== VCPIP1 (ubiquitinyl hydrolase 1) in Macaca fascicularis ==

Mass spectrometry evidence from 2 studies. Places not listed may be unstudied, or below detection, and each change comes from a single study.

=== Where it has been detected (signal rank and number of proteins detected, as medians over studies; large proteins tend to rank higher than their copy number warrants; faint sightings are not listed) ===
* cerebral cortex	no. 1500 of 5300 (1 study)
* spinal cord	no. 1500 of 5200 (1 study)

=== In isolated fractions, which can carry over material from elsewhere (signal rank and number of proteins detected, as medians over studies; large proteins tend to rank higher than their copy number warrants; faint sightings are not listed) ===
* cerebral cortex, synaptosomes	no. 2100 of 7900 (1 study)